# PG 42:1

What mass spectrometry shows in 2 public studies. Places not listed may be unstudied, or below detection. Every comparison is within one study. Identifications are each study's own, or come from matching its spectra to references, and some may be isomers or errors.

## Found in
  BT-549 cells (Homo sapiens) | 1 study
  Neuro2A cells (Mus musculus) | 1 study

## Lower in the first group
  ACSL1 siRNA vs non-targeting siRNA, both with vehicle, in human BT-549 breast cancer cells: 1.5× (n=3)